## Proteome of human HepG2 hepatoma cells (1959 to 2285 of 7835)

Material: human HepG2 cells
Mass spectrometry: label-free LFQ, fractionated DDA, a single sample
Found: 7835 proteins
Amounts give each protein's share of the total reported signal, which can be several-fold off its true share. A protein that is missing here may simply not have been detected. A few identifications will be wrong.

ATP5MK (ATP synthase F(0) complex subunit k, mitochondrial): 80 ppm; HECTD1 (E3 ubiquitin-protein ligase HECTD1): 80 ppm; COQ8A (Atypical kinase COQ8A, mitochondrial): 80 ppm; CDH2 (Cadherin-2): 80 ppm; EXOSC7 (Exosome complex component RRP42): 80 ppm; DCPS (m7GpppX diphosphatase): 80 ppm; RNASET2 (Ribonuclease T2): 80 ppm; ESYT2 (Extended synaptotagmin-2): 80 ppm; VARS2 (Valine--tRNA ligase, mitochondrial): 80 ppm.
ABCF2 (ATP-binding cassette sub-family F member 2): 80 ppm; SEC24D (Protein transport protein Sec24D): 80 ppm; ADNP (Activity-dependent neuroprotector homeobox protein): 80 ppm; AKAP9 (A-kinase anchor protein 9): 80 ppm; NIPSNAP2 (Protein NipSnap homolog 2): 79 ppm; SLC39A7 (Zinc transporter SLC39A7): 79 ppm; MAP4K4 (non-specific serine/threonine protein kinase): 79 ppm; Q96DP0 (cDNA FLJ31479 fis, clone NT2NE2001634, moderately similar to NADH-UBIQUINONE OXIDOREDUCTASE 9 KD SUBUNIT): 79 ppm; SPTLC1 (Serine palmitoyltransferase 1): 79 ppm.
FASTKD5 (FAST kinase domain-containing protein 5, mitochondrial): 79 ppm; AAMP (Angio-associated migratory cell protein): 79 ppm; ZRANB2 (Zinc finger Ran-binding domain-containing protein 2): 79 ppm; ALG1 (Chitobiosyldiphosphodolichol beta-mannosyltransferase): 79 ppm; PCCB (Propionyl-CoA carboxylase beta chain, mitochondrial): 78 ppm; TRIM47 (E3 ubiquitin-protein ligase TRIM47): 78 ppm; CAMK2D (Calcium/calmodulin-dependent protein kinase type II subunit delta): 78 ppm; NDRG3 (Protein NDRG3): 78 ppm; NAXE (NAD(P)H-hydrate epimerase): 78 ppm.
SGSH (N-sulphoglucosamine sulphohydrolase): 78 ppm; NDUFB11 (NADH dehydrogenase [ubiquinone] 1 beta subcomplex subunit 11, mitochondrial): 78 ppm; ABCC1 (Multidrug resistance-associated protein 1): 78 ppm; MRPL49 (Large ribosomal subunit protein mL49): 78 ppm; RPA1 (Replication protein A 70 kDa DNA-binding subunit): 78 ppm; SPCS1 (Signal peptidase complex subunit 1): 78 ppm; METTL3 (N(6)-adenosine-methyltransferase catalytic subunit METTL3): 78 ppm; ILKAP (Integrin-linked kinase-associated serine/threonine phosphatase 2C): 78 ppm; ADD1 (Alpha-adducin): 78 ppm.
NDUFAF7 (Protein arginine methyltransferase NDUFAF7, mitochondrial): 78 ppm; TTC38 (Tetratricopeptide repeat protein 38): 78 ppm; SEC24A (Protein transport protein Sec24A): 78 ppm; SLC25A22 (Mitochondrial glutamate carrier 1): 78 ppm; TRIM71 (E3 ubiquitin-protein ligase TRIM71): 77 ppm; RFC4 (Replication factor C subunit 4): 77 ppm; SYMPK (Symplekin): 77 ppm; TRNT1 (CCA tRNA nucleotidyltransferase 1, mitochondrial): 77 ppm; DAP (Death-associated protein 1): 77 ppm.
TP53I3 (Quinone oxidoreductase PIG3): 77 ppm; CMBL (Carboxymethylenebutenolidase homolog): 77 ppm; HTRA2 (Serine protease HTRA2, mitochondrial): 77 ppm; H0YC42 (Tumor protein D52): 77 ppm; NDUFS4 (NADH dehydrogenase [ubiquinone] iron-sulfur protein 4, mitochondrial): 77 ppm; MRPL11 (Large ribosomal subunit protein uL11m): 77 ppm; CHAMP1 (Chromosome alignment-maintaining phosphoprotein 1): 77 ppm; TGFBR2 (TGF-beta receptor type-2): 77 ppm; NDUFAF4 (NADH dehydrogenase [ubiquinone] 1 alpha subcomplex assembly factor 4): 77 ppm.
ACOT13 (Acyl-coenzyme A thioesterase 13): 77 ppm; METAP2 (Methionine aminopeptidase 2): 77 ppm; UQCRH/UQCRHL (Cytochrome b-c1 complex subunit 6, mitochondrial): 77 ppm; TIMM9 (Mitochondrial import inner membrane translocase subunit Tim9): 76 ppm; RDH14 (Retinol dehydrogenase 14): 76 ppm; SCYL1 (N-terminal kinase-like protein): 76 ppm; RAB18 (Ras-related protein Rab-18): 76 ppm; SYPL1 (Synaptophysin like 1): 76 ppm; AGL (Glycogen debranching enzyme): 76 ppm.
SYNJ2 (Synaptojanin-2): 76 ppm; SOWAHC (Ankyrin repeat domain-containing protein SOWAHC): 76 ppm; ATM (Serine-protein kinase ATM): 76 ppm; CDK1 (Cyclin-dependent kinase 1): 76 ppm; ARG2 (Arginase-2, mitochondrial): 75 ppm; SORT1 (Sortilin): 75 ppm; TFG (Protein TFG): 75 ppm; RBM17 (Splicing factor 45): 75 ppm; ST6GAL1 (Beta-galactoside alpha-2,6-sialyltransferase 1): 75 ppm.
RBM27 (RNA-binding protein 27): 75 ppm; SPCS3 (Signal peptidase complex subunit 3): 75 ppm; CAB39 (Calcium-binding protein 39): 75 ppm; VAMP8 (Vesicle-associated membrane protein 8): 75 ppm; PICALM (Phosphatidylinositol-binding clathrin assembly protein): 74 ppm; CRYL1 (Lambda-crystallin homolog): 74 ppm; MRPS14 (Small ribosomal subunit protein uS14m): 74 ppm; TMX2 (Thioredoxin-related transmembrane protein 2): 74 ppm; EMG1 (Ribosomal RNA small subunit methyltransferase NEP1): 74 ppm.
ARPC3 (Actin-related protein 2/3 complex subunit 3): 74 ppm; PFDN1 (Prefoldin subunit 1): 74 ppm; NAA25 (N-alpha-acetyltransferase 25, NatB auxiliary subunit): 74 ppm; EIF2AK2 (Interferon-induced, double-stranded RNA-activated protein kinase): 74 ppm; TRMT1 (tRNA (guanine(26)-N(2))-dimethyltransferase): 74 ppm; CSTF3 (Cleavage stimulation factor subunit 3): 74 ppm; ISYNA1 (Inositol-3-phosphate synthase 1): 74 ppm; NIF3L1 (NIF3-like protein 1): 74 ppm; HMBS (Porphobilinogen deaminase): 74 ppm.
SF3B4 (Splicing factor 3B subunit 4): 74 ppm; SRSF5 (Serine/arginine-rich splicing factor 5): 74 ppm; CASK (Peripheral plasma membrane protein CASK): 74 ppm; NDUFS7 (NADH dehydrogenase [ubiquinone] iron-sulfur protein 7, mitochondrial): 74 ppm; UAP1 (UDP-N-acetylhexosamine pyrophosphorylase): 74 ppm; MAN2B1 (Lysosomal alpha-mannosidase): 74 ppm; SUGP2 (SURP and G-patch domain-containing protein 2): 74 ppm; BCAS2 (Pre-mRNA-splicing factor SPF27): 73 ppm; LSM6 (U6 snRNA-associated Sm-like protein LSm6): 73 ppm.
CNPY3 (Protein canopy homolog 3): 73 ppm; MARS2 (Methionine--tRNA ligase, mitochondrial): 73 ppm; NPTN (Neuroplastin): 73 ppm; RCL1 (RNA 3'-terminal phosphate cyclase-like protein): 73 ppm; GCC2 (GRIP and coiled-coil domain-containing protein 2): 73 ppm; IMMT (MICOS complex subunit MIC60): 73 ppm; NDUFB4 (NADH dehydrogenase [ubiquinone] 1 beta subcomplex subunit 4): 73 ppm; GOLIM4 (Golgi integral membrane protein 4): 73 ppm; UFD1 (Ubiquitin recognition factor in ER-associated degradation protein 1): 73 ppm.
GGCT (Gamma-glutamylcyclotransferase): 73 ppm; MDC1 (Mediator of DNA damage checkpoint protein 1): 73 ppm; ARPP19 (cAMP-regulated phosphoprotein 19): 73 ppm; NPM3 (Nucleoplasmin-3): 73 ppm; RING1 (E3 ubiquitin-protein ligase RING1): 73 ppm; PIGT (GPI-anchor transamidase component PIGT): 73 ppm; BAZ1A (Bromodomain adjacent to zinc finger domain protein 1A): 73 ppm; ILK (Scaffold protein ILK): 73 ppm; TRIP10 (Cdc42-interacting protein 4): 73 ppm.
ELAC2 (Zinc phosphodiesterase ELAC protein 2): 73 ppm; ADPRS (ADP-ribosylhydrolase ARH3): 73 ppm; UBA3 (NEDD8-activating enzyme E1 catalytic subunit): 72 ppm; PFN2 (Profilin): 72 ppm; SMARCD2 (SWI/SNF-related matrix-associated actin-dependent regulator of chromatin subfamily D member 2): 72 ppm; PWP1 (Periodic tryptophan protein 1 homolog): 72 ppm; RFC1 (Replication factor C subunit 1): 72 ppm; RMDN3 (Regulator of microtubule dynamics protein 3): 72 ppm; PKN2 (Serine/threonine-protein kinase N2): 72 ppm.
PIN4 (Peptidyl-prolyl cis-trans isomerase NIMA-interacting 4): 72 ppm; CD59 (CD59 glycoprotein): 72 ppm; SRC (Proto-oncogene tyrosine-protein kinase Src): 72 ppm; EMD (Emerin): 72 ppm; CCDC51 (Mitochondrial potassium channel): 72 ppm; EFHD2 (EF-hand domain-containing protein D2): 72 ppm; EXOSC4 (Exosome complex component RRP41): 72 ppm; OS9 (Protein OS-9): 72 ppm; UTP3 (Something about silencing protein 10): 72 ppm.
AGFG1 (Arf-GAP domain and FG repeat-containing protein 1): 72 ppm; MRPL58 (Large ribosomal subunit protein mL62): 72 ppm; IST1 (IST1 homolog): 71 ppm; AJUBA (LIM domain-containing protein ajuba): 71 ppm; RPS6KA1 (Ribosomal protein S6 kinase alpha-1): 71 ppm; CPSF3 (Cleavage and polyadenylation specificity factor subunit 3): 71 ppm; SKIC8 (Superkiller complex protein 8): 71 ppm; ACADS (Short-chain specific acyl-CoA dehydrogenase, mitochondrial): 71 ppm; DUSP3 (Dual specificity protein phosphatase 3): 71 ppm.
GNA11 (Guanine nucleotide-binding protein subunit alpha-11): 71 ppm; GNPDA1 (Glucosamine-6-phosphate deaminase 1): 71 ppm; HS2ST1 (Heparan sulfate 2-O-sulfotransferase 1): 71 ppm; POLR2H (DNA-directed RNA polymerases I, II, and III subunit RPABC3): 71 ppm; IFITM3 (Interferon-induced transmembrane protein 3): 71 ppm; FAHD2A (Oxaloacetate tautomerase FAHD2A, mitochondrial): 71 ppm; YKT6 (Synaptobrevin homolog YKT6): 71 ppm; ARHGEF2 (Rho guanine nucleotide exchange factor 2): 71 ppm; RABGAP1 (Rab GTPase-activating protein 1): 71 ppm.
FMR1 (Fragile X messenger ribonucleoprotein 1): 71 ppm; CLPB (Mitochondrial disaggregase): 71 ppm; NDUFA3 (NADH dehydrogenase [ubiquinone] 1 alpha subcomplex subunit 3): 71 ppm; IRGQ (Immunity-related GTPase family Q protein): 71 ppm; GTF3C4 (General transcription factor 3C polypeptide 4): 71 ppm; MRPS16 (Small ribosomal subunit protein bS16m): 70 ppm; CPSF7 (Cleavage and polyadenylation specificity factor subunit 7): 70 ppm; EIF2B4 (Translation initiation factor eIF2B subunit delta): 70 ppm; XAB2 (Pre-mRNA-splicing factor SYF1): 70 ppm.
SORL1 (Sortilin-related receptor): 70 ppm; FXN (Frataxin, mitochondrial): 70 ppm; DIDO1 (Death-inducer obliterator 1): 70 ppm; TMX3 (Protein disulfide-isomerase TMX3): 70 ppm; GIGYF2 (GRB10-interacting GYF protein 2): 70 ppm; GSTT1 (Glutathione S-transferase theta-1): 70 ppm; DHX38 (Pre-mRNA-splicing factor ATP-dependent RNA helicase PRP16): 69 ppm; ARHGEF10L (Rho guanine nucleotide exchange factor 10-like protein): 69 ppm; SNX9 (Sorting nexin-9): 69 ppm.
SEC24B (Protein transport protein Sec24B): 69 ppm; PPP3CA (Protein phosphatase 3 catalytic subunit alpha): 69 ppm; MAPK14 (Mitogen-activated protein kinase 14): 69 ppm; CELF1 (CUGBP Elav-like family member 1): 69 ppm; PSMD10 (26S proteasome non-ATPase regulatory subunit 10): 69 ppm; EXOSC3 (Exosome complex component RRP40): 69 ppm; HSP90AB4P (Putative heat shock protein HSP 90-beta 4): 69 ppm; PARVA (Alpha-parvin): 69 ppm; YY1 (Transcriptional repressor protein YY1): 69 ppm.
PHC2 (Polyhomeotic-like protein 2): 69 ppm; PBDC1 (Protein PBDC1): 69 ppm; HDAC2 (Histone deacetylase 2): 68 ppm; ARL8B (ADP-ribosylation factor-like protein 8B): 68 ppm; MRPL16 (Large ribosomal subunit protein uL16m): 68 ppm; NUP35 (Nucleoporin NUP35): 68 ppm; GNE (Bifunctional UDP-N-acetylglucosamine 2-epimerase/N-acetylmannosamine kinase): 68 ppm; AMPD2 (AMP deaminase 2): 68 ppm; PTMS (Parathymosin): 68 ppm.
MVP (Major vault protein): 68 ppm; DPM1 (Dolichol-phosphate mannosyltransferase subunit 1): 68 ppm; SMPD4: 68 ppm; KNOP1 (Lysine-rich nucleolar protein 1): 68 ppm; NOP16 (Nucleolar protein 16): 68 ppm; TMEM205 (Transmembrane protein 205): 68 ppm; PFDN5 (Prefoldin subunit 5): 68 ppm; HSDL1 (Inactive hydroxysteroid dehydrogenase-like protein 1): 68 ppm; RHOG (Rho-related GTP-binding protein RhoG): 68 ppm.
PTP4A2 (Protein tyrosine phosphatase type IVA 2): 68 ppm; ATP6V1G1 (V-type proton ATPase subunit G 1): 68 ppm; NKRF (NF-kappa-B-repressing factor): 68 ppm; MTHFS (5-formyltetrahydrofolate cyclo-ligase): 68 ppm; CIRBP (Cold-inducible RNA-binding protein): 68 ppm; PAIP1 (Polyadenylate-binding protein-interacting protein 1): 67 ppm; PTPN23 (Tyrosine-protein phosphatase non-receptor type 23): 67 ppm; NT5DC1 (5'-nucleotidase domain-containing protein 1): 67 ppm; MSI2 (RNA-binding protein Musashi homolog 2): 67 ppm.
NELFA (Negative elongation factor A): 67 ppm; SAP18 (Histone deacetylase complex subunit SAP18): 67 ppm; NCOA5 (Nuclear receptor coactivator 5): 67 ppm; SERPINB5 (Serpin B5): 67 ppm; ITPR3 (Inositol 1,4,5-trisphosphate-gated calcium channel ITPR3): 67 ppm; ARID1A (AT-rich interactive domain-containing protein 1A): 67 ppm; SGPL1 (Sphingosine-1-phosphate lyase 1): 67 ppm; PFDN4 (Prefoldin subunit 4): 67 ppm; UBR5 (E3 ubiquitin-protein ligase UBR5): 67 ppm.
HINT2 (Adenosine 5'-monophosphoramidase HINT2): 67 ppm; STX7 (Syntaxin-7): 67 ppm; FTH1 (Ferritin heavy chain): 67 ppm; COX20 (Cytochrome c oxidase assembly protein COX20, mitochondrial): 67 ppm; ALG2 (Alpha-1,3/1,6-mannosyltransferase ALG2): 67 ppm; PPWD1 (Peptidylprolyl isomerase domain and WD repeat-containing protein 1): 67 ppm; ARF6 (ADP-ribosylation factor 6): 67 ppm; DDRGK1 (DDRGK domain-containing protein 1): 67 ppm; ARF5 (ADP-ribosylation factor 5): 67 ppm.
RNF114 (E3 ubiquitin-protein ligase RNF114): 66 ppm; NIT1 (Deaminated glutathione amidase): 66 ppm; TGOLN2 (Trans-Golgi network integral membrane protein 2): 66 ppm; MRPL42 (Large ribosomal subunit protein mL42): 66 ppm; B4DL80 (Cell division cycle protein 27 homolog): 66 ppm; COG2 (Conserved oligomeric Golgi complex subunit 2): 66 ppm; TRRAP (Transformation/transcription domain associated protein): 66 ppm; NCAPH (Condensin complex subunit 2): 66 ppm; JPT1 (Jupiter microtubule associated homolog 1): 66 ppm.
TRIM33 (E3 ubiquitin-protein ligase TRIM33): 66 ppm; ERLEC1 (Endoplasmic reticulum lectin 1): 66 ppm; USP24 (Ubiquitin carboxyl-terminal hydrolase 24): 66 ppm; NSA2 (Ribosome biogenesis protein NSA2 homolog): 66 ppm; QKI (KH domain-containing RNA-binding protein QKI): 66 ppm; POP1 (Ribonucleases P/MRP protein subunit POP1): 66 ppm; PHF3 (PHD finger protein 3): 65 ppm; SMAP (Small acidic protein): 65 ppm; MRPL3 (Large ribosomal subunit protein uL3m): 65 ppm.
PAPOLA (Poly(A) polymerase alpha): 65 ppm; FKBP2 (Peptidyl-prolyl cis-trans isomerase FKBP2): 65 ppm; DUSP9 (Dual specificity protein phosphatase 9): 65 ppm; EEF1A2 (Elongation factor 1-alpha 2): 65 ppm; DPP9 (Dipeptidyl peptidase 9): 65 ppm; SCCPDH (Saccharopine dehydrogenase-like oxidoreductase): 65 ppm; IRF2BP1 (Interferon regulatory factor 2-binding protein 1): 65 ppm; DRG2 (Developmentally-regulated GTP-binding protein 2): 65 ppm; DNMT1 (DNA (cytosine-5)-methyltransferase 1): 65 ppm.
LARS2 (Leucine--tRNA ligase, mitochondrial): 65 ppm; H6PD (GDH/6PGL endoplasmic bifunctional protein): 65 ppm; LARP7 (La-related protein 7): 65 ppm; SCAMP3 (Secretory carrier-associated membrane protein 3): 65 ppm; TBCD (Tubulin-specific chaperone D): 65 ppm; TPMT (Thiopurine S-methyltransferase): 64 ppm; STXBP2 (Syntaxin-binding protein 2): 64 ppm; IMP4 (U3 small nucleolar ribonucleoprotein protein IMP4): 64 ppm; PDPR (Pyruvate dehydrogenase phosphatase regulatory subunit, mitochondrial): 64 ppm.
UTP25 (U3 small nucleolar RNA-associated protein 25 homolog): 64 ppm; UBXN1 (UBX domain-containing protein 1): 64 ppm; SUMF2 (Inactive C-alpha-formylglycine-generating enzyme 2): 64 ppm; SHPK (Sedoheptulokinase): 64 ppm; SAR1B (Small COPII coat GTPase SAR1B): 64 ppm; MRPL53 (Large ribosomal subunit protein mL53): 64 ppm; MAP2K3 (Dual specificity mitogen-activated protein kinase kinase 3): 64 ppm; FASTKD2 (FAST kinase domain-containing protein 2, mitochondrial): 64 ppm; SH3BGRL3 (SH3 domain-binding glutamic acid-rich-like protein 3): 64 ppm.
SUN2 (SUN domain-containing protein 2): 64 ppm; NXF1 (Nuclear RNA export factor 1): 64 ppm; HTATSF1 (17S U2 SnRNP complex component HTATSF1): 64 ppm; LNPK (Endoplasmic reticulum junction formation protein lunapark): 64 ppm; CSK (Tyrosine-protein kinase CSK): 64 ppm; TRIR (Telomerase RNA component interacting RNase): 64 ppm; ATP6V0A1 (V-type proton ATPase 116 kDa subunit a 1): 64 ppm; ALDH1L2 (Mitochondrial 10-formyltetrahydrofolate dehydrogenase): 64 ppm; NOP10 (H/ACA ribonucleoprotein complex subunit 3): 64 ppm.
PDPK1/PDPK2P (3-phosphoinositide-dependent protein kinase 1): 64 ppm; PAWR (PRKC apoptosis WT1 regulator protein): 63 ppm; NDRG1 (Protein NDRG1): 63 ppm; GCLM (Glutamate--cysteine ligase regulatory subunit): 63 ppm; GADD45GIP1 (Large ribosomal subunit protein mL64): 63 ppm; RAP1GDS1 (Rap1 GTPase-GDP dissociation stimulator 1): 63 ppm; COX6A1 (Cytochrome c oxidase subunit 6A1, mitochondrial): 63 ppm; NID1 (Nidogen-1): 63 ppm; HEBP1 (Heme-binding protein 1): 63 ppm.
TOR1AIP2 (Torsin-1A-interacting protein 2): 63 ppm; NFKB1 (Nuclear factor NF-kappa-B p105 subunit): 63 ppm; BPHL (Serine hydrolase BPHL): 63 ppm; NOL11 (Nucleolar protein 11): 63 ppm; NCAPG (Condensin complex subunit 3): 63 ppm; NAGPA (N-acetylglucosamine-1-phosphodiester alpha-N-acetylglucosaminidase): 63 ppm; RAB21 (Ras-related protein Rab-21): 63 ppm; TES (Testin): 63 ppm; SYAP1 (Synapse-associated protein 1): 63 ppm.
SNRPE (Small nuclear ribonucleoprotein E): 63 ppm; SLC25A11 (Mitochondrial 2-oxoglutarate/malate carrier protein): 63 ppm; S100A11 (Protein S100-A11): 63 ppm; PTPRF (Receptor-type tyrosine-protein phosphatase F): 63 ppm; MCRIP1 (Mapk-regulated corepressor-interacting protein 1): 63 ppm; CENPV (Centromere protein V): 62 ppm; PKP3 (Plakophilin-3): 62 ppm; IMP3 (U3 small nucleolar ribonucleoprotein protein IMP3): 62 ppm; SCARB2 (Lysosome membrane protein 2): 62 ppm.
STAM (Signal transducing adapter molecule 1): 62 ppm; TBL1XR1 (F-box-like/WD repeat-containing protein TBL1XR1): 62 ppm; LUC7L3 (Luc7-like protein 3): 62 ppm; ITGB6 (Integrin beta-6): 62 ppm; UNC45A (Protein unc-45 homolog A): 62 ppm; RICTOR (Rapamycin-insensitive companion of mTOR): 62 ppm; SURF6 (Surfeit locus protein 6): 62 ppm; EPS15 (Epidermal growth factor receptor substrate 15): 62 ppm; DGAT1 (Diacylglycerol O-acyltransferase 1): 62 ppm.
GRIPAP1 (GRIP1-associated protein 1): 62 ppm; DTD1 (D-aminoacyl-tRNA deacylase 1): 62 ppm; CLASP1 (CLIP-associating protein 1): 62 ppm; HSD17B2 (17-beta-hydroxysteroid dehydrogenase type 2): 62 ppm; ARHGAP35 (Rho GTPase-activating protein 35): 61 ppm; URB1 (Nucleolar pre-ribosomal-associated protein 1): 61 ppm; TMEM33 (Transmembrane protein 33): 61 ppm; GPKOW (G-patch domain and KOW motifs-containing protein): 61 ppm; DDAH2 (Putative hydrolase DDAH2): 61 ppm.
MRPS24 (Small ribosomal subunit protein uS3m): 61 ppm; SRRM1 (Serine/arginine repetitive matrix protein 1): 61 ppm; EPCAM (Epithelial cell adhesion molecule): 61 ppm.